Title: Escherichia coli plsX (Phosphate acyltransferase)

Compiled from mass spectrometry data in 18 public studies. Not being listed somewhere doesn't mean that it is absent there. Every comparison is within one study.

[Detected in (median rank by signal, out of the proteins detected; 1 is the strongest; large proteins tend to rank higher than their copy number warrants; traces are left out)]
- cultured cells (Escherichia coli with Piromyces finnis) | rank 780 of 1600 (1 study)
- cultured cells | rank 1200 of 2400 (12 studies, middle half 920 to 1500)
- cultured cells (Escherichia coli with Escherichia virus T7) | rank 1500 of 2700 (1 study)

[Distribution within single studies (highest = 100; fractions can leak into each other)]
- fractions of cultured cells: membrane vesicles, gradient fraction 4 100, membrane vesicles, gradient fraction 3 98, membrane vesicles, gradient fraction 5 82, membrane vesicles, gradient fraction 2 66, down to membrane vesicles 38

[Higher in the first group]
- Escherichia coli W3110 Δrha cells carrying a rhamnose-inducible expression vector, grown in LB | periplasmic hGH production (DsbA signal peptide) vs empty vector | 1.6x (n=3)
- Escherichia coli W3110 Δrha cells carrying a rhamnose-inducible expression vector, grown in LB | periplasmic hGH production (Hbp signal peptide) vs empty vector | 1.8x (n=3)
- Escherichia coli W3110 Δrha cells carrying a rhamnose-inducible expression vector, grown in LB | periplasmic hGH production (OmpA signal peptide) vs empty vector | 1.6x (n=3)
- soluble fraction of E. coli delta metC cells grown in minimal medium to stationary phase | Resc4 expression vs natural metC expression | 3.8x (n=3)

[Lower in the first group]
- Escherichia coli K-12 cells | editing-deficient IleRS vs wild-type IleRS, both with clpB deletion and valine added | 2.4x (n=4)
- Escherichia coli K-12 cells | editing-deficient IleRS vs wild-type IleRS, both with clpB deletion and norvaline added | 2.1x (n=4)
- Escherichia coli K-12 cells | valine added vs no addition, editing-deficient IleRS with clpB deletion | 2.3x (n=4)
- Escherichia coli K-12 cells | norvaline added vs no addition, editing-deficient IleRS with clpB deletion | 1.9x (n=4); this study has 2 more such comparisons
- engineered formatotrophic Escherichia coli K4 strains carrying the mevalonate pathway plasmid | evolved K4Me1 vs K4e parental strain, during mevalonate production | 1.7x (n=4)
- engineered formatotrophic Escherichia coli K4 strains | evolved K4Me1 vs K4e parental strain | 1.7x (n=3)
- engineered formatotrophic Escherichia coli K4 strains | evolved K4Me2 vs K4e parental strain | 2.4x (n=3)
- Escherichia coli BW25113 cells grown in M9 minimal medium | glucose plus casamino acids vs glucose only, argR deletion | quantified only in argR glucose (n=3)